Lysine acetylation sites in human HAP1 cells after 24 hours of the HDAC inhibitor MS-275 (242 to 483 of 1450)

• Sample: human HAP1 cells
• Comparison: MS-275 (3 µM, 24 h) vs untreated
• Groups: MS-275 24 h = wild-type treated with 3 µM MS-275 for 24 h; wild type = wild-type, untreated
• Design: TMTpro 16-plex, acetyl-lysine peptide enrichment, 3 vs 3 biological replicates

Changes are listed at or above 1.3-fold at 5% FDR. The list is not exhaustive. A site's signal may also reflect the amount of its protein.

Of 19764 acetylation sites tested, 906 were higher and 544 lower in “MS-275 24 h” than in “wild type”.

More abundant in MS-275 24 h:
Gene name	Site	Accession	Fold change	Replicates agreeing
TNRC18	K222	O15417	2.3x	3/3
MAFF	K9	Q9ULX9	2.3x	2/2
DEK	K291	P35659	2.3x	3/3
MYBL1	K621	P10243	2.3x	3/3
KDM5C	K205	P41229	2.2x	3/3
CDCA7	K9	Q9BWT1	2.2x	3/3
INVS	K642	Q9Y283	2.2x	2/2
PHAX	K332	Q9H814	2.2x	3/3
MRGBP	K200	Q9NV56	2.2x	3/3
PSPC1	K14	Q8WXF1	2.2x	3/3
LMX1B	K243	O60663	2.2x	3/3
NCL	K124	P19338	2.2x	3/3
CDCA7L	K159	Q96GN5	2.2x	3/3
RAI1	K1093	Q7Z5J4	2.2x	3/3
NCL	K16	P19338	2.2x	3/3
PSPC1	K519	Q8WXF1	2.2x	3/3
TCEAL2	K52	Q9H3H9	2.2x	2/2
BRWD3	K1538	Q6RI45	2.2x	3/3
RAI1	K988	Q7Z5J4	2.2x	3/3
USP27X	K318	A6NNY8	2.2x	3/3
HDAC2	K439	Q92769	2.2x	3/3
ZNF217	K613	O75362	2.2x	2/2
CHD9	K2119	Q3L8U1	2.2x	2/2
H1-3	K188	P16402	2.2x	3/3
NCOR1	K1945	O75376	2.2x	2/2
CHD4	K304	Q14839	2.2x	3/3
SET	K189	Q01105	2.1x	3/3
MLLT1	K298	Q03111	2.1x	3/3
MLLT1	K327	Q03111	2.1x	3/3
RIF1	K1300	Q5UIP0	2.1x	3/3
SUB1	K38	P53999	2.1x	3/3
AFF4	K863	Q9UHB7	2.1x	3/3
KAT6A	K350	Q92794	2.1x	3/3
LEF1	K86	Q9UJU2	2.1x	2/2
MECP2	K449	P51608	2.1x	3/3
LIN54	K244	Q6MZP7	2.1x	3/3
TCEB3	K464	A0A024RAC6	2.1x	3/3
CSRP2	K108	Q16527	2.1x	2/2
ATF7IP	K946	Q6VMQ6	2.1x	3/3
MDN1	K600	Q9NU22	2.1x	3/3
HMGB1	K177	P09429	2.1x	3/3
CTCF	K405	P49711	2.1x	2/2
SFPQ	K703	P23246	2.1x	3/3
TFAP2C	K444	Q92754	2.1x	3/3
BRD4	K317	O60885	2.1x	3/3
TWIST1	K33	Q15672	2.1x	3/3
NUCKS1	K196	Q9H1E3	2.1x	3/3
H2AX	K134	P16104	2.1x	3/3
C15orf39	K17	Q6ZRI6	2.1x	3/3
TLE3	K225	Q04726	2.1x	3/3
BRWD1	K1747	Q9NSI6	2.1x	2/2
NOVA2	K23	Q9UNW9	2.1x	2/2
NUCKS1	K35	Q9H1E3	2.1x	3/3
GTF2E2	K24	P29084	2.1x	2/2
ZFHX3	K1194	Q15911	2x	2/2
MLLT3	K254	P42568	2x	3/3
PAGR1	K203	Q9BTK6	2x	3/3
ELMSAN1	K912	A0A1C7CYX1	2x	2/2
CHD1	K1330	O14646	2x	3/3
HJURP	K681	Q8NCD3	2x	3/3
CBX2	K145	Q14781	2x	3/3
TLE4	K237	Q04727	2x	2/2
SKP1	K57	P63208	2x	3/3
THYN1	K142	Q9P016	2x	3/3
CHD4	K1723	Q14839	2x	3/3
AFF1	K569	P51825	2x	3/3
BAG6	K1049	P46379	2x	3/3
SERPINB9	K96	P50453	2x	3/3
ANKRD11	K1640	Q6UB99	2x	2/2
BCOR	K615	Q6W2J9	2x	3/3
PDCD2	K286	Q16342	2x	2/2
KIF11	K715	P52732	2x	2/2
BAZ1A	K1552	Q9NRL2	2x	2/2
TPX2	K158	Q9ULW0	2x	3/3
NCOR1	K2323	O75376	2x	2/2
TOP2A	K1286	P11388	2x	3/3
TET1	K48	Q8NFU7	2x	3/3
BCL9L	K43	Q86UU0	2x	3/3
JRK	K4	O75564	2x	3/3
NONO	K467	Q15233	1.9x	3/3
NPAS1	K461	Q99742	1.9x	3/3
SMARCC1	K354	Q92922	1.9x	3/3
NOLC1	K579	Q14978	1.9x	3/3
H3-3A	K28	P84243	1.9x	3/3
H3C1	K28	P68431	1.9x	3/3
ZFHX4	K2885	Q86UP3	1.9x	3/3
TIPARP	K32	Q7Z3E1	1.9x	2/2
KIF11	K803	P52732	1.9x	3/3
BLM	K29	P54132	1.9x	3/3
ANLN	K475	Q9NQW6	1.9x	3/3
H1-4	K168	P10412	1.9x	3/3
TBC1D4	K215	O60343	1.9x	2/2
BEND4	K436	Q6ZU67	1.9x	2/2
BCORL1	K768	Q5H9F3	1.9x	3/3
ARID3B	K126	Q8IVW6	1.9x	3/3
H2BC18	K21	Q5QNW6	1.9x	3/3
AFF2	K694	P51816	1.9x	2/2
EDC3	K139	Q96F86	1.9x	3/3
HDAC2	K478	Q92769	1.9x	3/3
OTUD7B	K505	Q6GQQ9	1.9x	3/3
CCNB1	K190	P14635	1.9x	3/3
CPSF1	K420	Q10570	1.9x	3/3
POU5F1	K199	Q01860	1.9x	2/2
DDX54	K532	Q8TDD1	1.9x	2/2
IQGAP1	K672	P46940	1.9x	3/3
TOP2A	K1433	P11388	1.9x	3/3
GSN	K675	P06396	1.9x	3/3
BAZ1A	K1310	Q9NRL2	1.9x	2/2
KAT6A	K355	Q92794	1.9x	3/3
JMJD1C	K1445	Q15652	1.9x	2/2
SELENOS	K150	Q9BQE4	1.9x	2/2
DTL	K432	Q9NZJ0	1.9x	2/2
KIAA1143	K117	Q96AT1	1.9x	3/3
DOCK9	K512	Q9BZ29	1.9x	2/2
CCAR2	K215	Q8N163	1.9x	3/3
SGTA	K183	O43765	1.9x	3/3
LRRCC1	K836	Q9C099	1.9x	2/2
URB1	K23	O60287	1.8x	3/3
TCOF1	K261	Q13428	1.8x	3/3
DDX17	K109	Q92841	1.8x	3/3
HMGCS1	K498	Q01581	1.8x	3/3

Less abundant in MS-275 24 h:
Gene name	Residue	Accession	Fold change	Replicates agreeing
MBD5	K1402	Q9P267	1.5x	2/2
CDC25C	K251	P30307	1.5x	2/2
NIPBL	K911	Q6KC79	1.5x	3/3
SON	K139	P18583	1.5x	3/3
PRR12	K1198	Q9ULL5	1.5x	3/3
PCBP1	K37	Q15365	1.5x	2/2
SMAP	K13	O00193	1.5x	3/3
PBDC1	K223	Q9BVG4	1.5x	2/2
NPAT	K1030	Q14207	1.5x	3/3
GTF2I	K734	P78347	1.5x	3/3
RSF1	K277	Q96T23	1.5x	3/3
ZNF292	K2042	O60281	1.5x	3/3
NIPBL	K1082	Q6KC79	1.5x	3/3
NIPBL	K862	Q6KC79	1.5x	2/2
NPAT	K1108	Q14207	1.5x	2/2
YAP1	K280	P46937	1.5x	3/3
NCL	K15	P19338	1.5x	3/3
LARP7	K431	Q4G0J3	1.5x	3/3
DDX5	K501	P17844	1.5x	2/2
RUNX1	K43	Q01196	1.5x	3/3
ZNF407	K2077	Q9C0G0	1.5x	2/2
SUMO3	K11	P55854	1.5x	3/3
EP400	K345	Q96L91	1.5x	3/3
CCDC59	K68	Q9P031	1.5x	2/2
UBN1	K83	Q9NPG3	1.5x	3/3
NUP50	K249	Q9UKX7	1.5x	3/3
CLSPN	K1335	Q9HAW4	1.5x	2/2
ALMS1	K2147	Q8TCU4	1.5x	3/3
ACIN1	K506	Q9UKV3	1.5x	3/3
BRD8	K174	Q9H0E9	1.5x	2/2
OGT	K306	O15294	1.5x	2/2
RSF1	K400	Q96T23	1.5x	3/3
STAT2	K384	P52630	1.5x	2/2
PPRC1	K1119	Q5VV67	1.5x	3/3
CFDP1	K146	Q9UEE9	1.5x	3/3
EP300	K1704	Q09472	1.5x	3/3
SKI	K351	P12755	1.5x	3/3
CRACR2A	K414	Q9BSW2	1.5x	2/2
ACIN1	K359	Q9UKV3	1.5x	3/3
KMT2D	K3545	O14686	1.5x	3/3
PRP4K	K656	Q13523	1.5x	3/3
TCEAL4	K39	Q96EI5	1.5x	3/3
EP300	K1045	Q09472	1.5x	3/3
TRIR	K146	Q9BQ61	1.5x	3/3
PRR12	K1093	Q9ULL5	1.5x	2/2
ICE1	K499	Q9Y2F5	1.5x	3/3
GTF2I	K219	P78347	1.5x	3/3
ICE1	K1218	Q9Y2F5	1.5x	3/3
EP300	K1180	Q09472	1.5x	3/3
GPKOW	K349	Q92917	1.5x	2/2
MAZ	K298	P56270	1.5x	3/3
HNRNPUL1	K607	Q9BUJ2	1.5x	3/3
SLC25A6	K49	P12236	1.5x	3/3
ALX4	K130	Q9H161	1.5x	3/3
ACTL8	K190	Q9H568	1.5x	3/3
NCOA1	K96	Q15788	1.5x	3/3
HDGF	K105	P51858	1.5x	3/3
N4BP2	K867	Q86UW6	1.5x	3/3
SART3	K586	Q15020	1.5x	3/3
BRD4	K685	O60885	1.5x	3/3
WBP2	K62	Q969T9	1.5x	3/3
CRAMP1	K845	Q96RY5	1.5x	3/3
RBPMS	K6	Q93062	1.5x	3/3
MAGED1	K79	Q9Y5V3	1.5x	3/3
DUS3L	K101	Q96G46	1.5x	2/2
ASXL2	K1229	Q76L83	1.5x	2/2
RSF1	K828	Q96T23	1.5x	2/2
ZCCHC8	K575	Q6NZY4	1.5x	3/3
RFX7	K698	Q2KHR2	1.5x	2/2
TET3	K1416	O43151	1.5x	3/3
UBTF	K340	P17480	1.5x	3/3
HTATSF1	K661	O43719	1.5x	3/3
NKTR	K1216	P30414	1.5x	3/3
SMARCC1	K739	Q92922	1.5x	3/3
HCFC1	K713	P51610	1.5x	2/2
TLE3	K184	Q04726	1.5x	2/2
GTF2I	K192	P78347	1.5x	3/3
PITX1	K85	P78337	1.5x	3/3
TET3	K487	O43151	1.5x	3/3
RPRD2	K395	Q5VT52	1.5x	3/3
TP53	K132	P04637	1.5x	3/3
PDAP1	K172	Q13442	1.5x	3/3
ZNF212	K74	Q9UDV6	1.5x	2/2
ERF	K511	P50548	1.5x	2/2
E2F4	K96	Q16254	1.5x	3/3
MAML1	K822	Q92585	1.5x	3/3
PAXIP1	K242	Q6ZW49	1.5x	3/3
UBE2E3	K54	Q969T4	1.5x	3/3
EP300	K1050	Q09472	1.5x	3/3
GTF2I	K372	P78347	1.5x	3/3
PATZ1	K467	Q9HBE1	1.5x	3/3
FNBP4	K654	Q8N3X1	1.5x	3/3
ZNF462	K2062	Q96JM2	1.5x	2/2
MDC1	K487	Q14676	1.5x	3/3
NUCKS1	K218	Q9H1E3	1.5x	3/3
AKAP8L	K344	Q9ULX6	1.5x	2/2
RSF1	K366	Q96T23	1.5x	3/3
SMARCC1	K846	Q92922	1.5x	2/2
BANP	K331	Q8N9N5	1.5x	2/2
CTNND1	K142	O60716	1.5x	3/3
TSR2	K128	Q969E8	1.4x	3/3
BCAR2	K666	Q05GC8	1.4x	3/3
BCAR2	K519	Q05GC8	1.4x	2/2
MAZ	K391	P56270	1.4x	2/2
UNG	K49	P13051	1.4x	3/3
EP300	K1167	Q09472	1.4x	3/3
NSUN2	K28	Q08J23	1.4x	3/3
SMC3	K252	Q9UQE7	1.4x	3/3
AKAP8	K360	O43823	1.4x	2/2
GTF2I	K752	P78347	1.4x	2/2
PHF14	K94	O94880	1.4x	3/3
NSRP1	K407	Q9H0G5	1.4x	3/3
SRRM2	K1186	Q9UQ35	1.4x	3/3
SRRM2	K1020	Q9UQ35	1.4x	3/3
UBTF	K652	P17480	1.4x	2/2
TRIM33	K763	Q9UPN9	1.4x	3/3
PSME3IP1	K169	Q9GZU8	1.4x	3/3
KMT2A	K2769	Q03164	1.4x	3/3
GTF2I	K94	P78347	1.4x	2/2
NCOA2	K74	Q15596	1.4x	3/3
PBRM1	K414	Q86U86	1.4x	3/3